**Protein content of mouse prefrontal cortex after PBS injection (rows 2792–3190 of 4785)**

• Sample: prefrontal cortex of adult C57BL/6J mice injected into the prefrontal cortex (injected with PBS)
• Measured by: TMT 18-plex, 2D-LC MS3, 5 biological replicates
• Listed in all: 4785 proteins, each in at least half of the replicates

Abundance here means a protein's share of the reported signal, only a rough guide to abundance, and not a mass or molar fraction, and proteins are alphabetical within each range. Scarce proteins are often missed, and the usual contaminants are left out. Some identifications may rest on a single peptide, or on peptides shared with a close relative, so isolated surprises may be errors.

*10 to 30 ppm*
• 2210010C04Rik
• Aamp
• Abcf3
• Abhd14b
• Acad8
• Acan
• Acap3
• Acp2
• Acsl5
• Adam10
• Adgrb1
• Agfg2
• Ago2
• Ankrd13d
• Ano10
• Anpep
• Apba2
• Apbb1
• Arfgap3
• Arfip1
• Arhgef11
• Arl1
• Arl2
• Armcx3
• Arsb
• Arvcf
• Asl
• Aspscr1
• Atp8a2
• Atpaf2
• Atrx
• B2m
• Bag4
• Begain
• Bltp3b
• Bmerb1
• Brcc3
• Brox
• Btbd8
• Btrc
• C1qc
• C8a
• C9orf72
• Cacna1a
• Cacnb3
• Camkk1
• Carm1
• Cav1
• Cbs
• Ccdc136
• Ccdc22
• Ccdc88a
• Ccdc91
• Cd177
• Cdc42ep4
• Cdh11
• Cdk18
• Celf1
• Celf4
• Cetn2
• Cfi
• Chchd4
• Chga
• Chmp1a
• Chn1
• Clvs2
• Cntnap4
• Coa6
• Col4a1
• Cpne3
• Cpsf7
• Crhbp
• Crot
• Csk
• Csnk1g3
• Ctsa
• Cxadr
• Cyb5b
• Dad1
• Dap3
• Dcaf7
• Dcaf8
• Dcun1d3
• Ddx23
• Decr1
• Dgkd
• Dhrs4
• Dkk3
• Dmac2l
• Dmwd
• Dnah9
• Dnajc2
• Dpy19l1
• Dus3l
• Ecm1
• Eef1e1
• Eepd1
• Efl1
• Ehd4
• Eloc
• Elp3
• Emc3
• Eml2
• Eps8
• Epx
• Erbin
• Erlin1
• Ethe1
• Evl
• Fam114a2
• Fam171a2
• Gabrb3
• Galk1
• Galk2
• Galnt16
• Gatm
• Gba1
• Gcdh
• Gfod1
• Gfpt1
• Ghitm
• Gid8
• Glyr1
• Gnpda2
• Gns
• Golga2
• Gorasp2
• Gpc4
• Gpld1
• Gria4
• Grik3
• Gyg1
• Gys1
• H1-1
• H3-5
• Hace1
• Hdac11
• Hdac6
• Hdhd3
• Herc4
• Hid1
• Hint3
• Hip1
• Hmgb3
• Hmox1
• Hnrnpul1
• Hook1
• Hsd17b8
• Ifit1
• Iglon5
• Il16
• Ildr2
• Ilk
• Inf2
• Inhca
• Inpp5j
• Ipo4
• Irgm1
• Irgq
• Itgam
• Itih1
• Itih2
• Kcnip3
• Klhl22
• L2hgdh
• Lamp2
• Lamtor1
• Lbr
• Lgi3
• Lgmn
• Lin7c
• Lman2
• Lmo7
• Lmtk3
• Lnpep
• Lrg1
• Lrrc40
• Lsm2
• Lsm6
• Lyn
• Lynx1
• Lypla1
• Lzts1
• Manf
• Map2k7
• Map3k11
• Map3k5
• Mbl2
• Mdp1
• Mesd
• Mipep
• Mmab
• Mocs3
• Mpc2
• Mprip
• Mpv17
• Mrpl37
• Mrps16
• Mta2
• Mtx3
• Mvd
• Myadm
• Mycbp2
• Myl4
• Myo1c
• Myo1d
• Naa25
• Nans
• Napepld
• Nat10
• Nbas
• Ncoa5
• Ndufaf1
• Nes
• Nherf2
• Nlgn4l
• Nme3
• Npc2
• Nqo1
• Nrbp2
• Nt5c2
• Ntrk3
• Nudt2
• Nup107
• Nup133
• Nup155
• Nup160
• Nyap2
• Ogfod1
• Osbpl2
• Osbpl8
• Paip1
• Pank4
• Pcbd2
• Pcdh17
• Pcdh9
• Pcdhb10
• Pds5b
• Pdzd8
• Pex14
• Pfas
• Pfkfb3
• Pgap1
• Pgm2
• Pgrmc2
• Pgs1
• Pitpnb
• Pkn1
• Plbd2
• Plcd1
• Pnn
• Pnpo
• Pnpt1
• Polr1c
• Ppp1r11
• Ppp1r12b
• Ppp2r5b
• Prg2
• Prkaa1
• Prkab2
• Prkag2
• Prodh
• Prpf4
• Prps2
• Prrt1
• Prrt2
• Prune2
• Psph
• Ptbp1
• Pten
• Ptpn4
• Ptprc
• Ptprt
• Pycard
• Qsox1
• Rab11fip2
• Rab9a
• Rabgap1l
• Ralb
• Ranbp3
• Rapgef1
• Rasal2
• Rbbp9
• Reep2
• Reps1
• Reps2
• Rftn2
• Rgs14
• Rgs17
• Rgs19
• Rhof
• Rims3
• Ripor1
• Rmdn1
• Rnf126
• Rpl37a
• Rpl38
• Rps21
• Rps5
• Rps6ka2
• Scaper
• Scg2
• Scn1a
• Scn3b
• Scrg1
• Scyl1
• Sdc4
• Sdhc
• Sec24b
• Serpina3m
• Sf1
• Slc22a17
• Slc22a23
• Slc25a18
• Slc25a51
• Slc2a13
• Slc39a6
• Slc39a7
• Slc5a3
• Smap
• Smu1
• Smyd3
• Snf8
• Sorcs3
• Spock2
• Spryd4
• Sqstm1
• Srp14
• Srrm1
• Srsf6
• Stim1
• Stk11
• Stx6
• Sugp2
• Sumo2
• Supv3l1
• Syap1
• Sympk
• Syt11
• Syt6
• Tbc1d17
• Tbc1d9b
• Tbcc
• Tbr1
• Terb1
• Tex264
• Tgfbrap1
• Thtpa
• Thyn1
• Timm23
• Tmed4
• Tmeff2
• Tmem121b
• Tmem201
• Tmem33
• Tmem43
• Tmem63b
• Tmod3
• Tnpo1
• Tnpo3
• Tnrc6b
• Tom1
• Trappc10
• Trim46
• Ttc3
• Ttn
• Tusc2
• Txndc5
• Uap1
• Ube2h
• Ube2z
• Ube4a
• Ubr1
• Urod
• Usp10
• Vps18
• Vps28
• Vps36
• Vps39
• Vps41
• Vps4b
• Vps8
• Wars2
• Wbp11
• Wdr41
• Wdr54
• Wdr77
• Xkr4
• Xpo5
• Xpot
• Xrn2
• Ybx1
• Yjefn3
• Ylpm1
• Zmpste24
• Znf638
• Znfx1
• Zranb2
• Zyg11b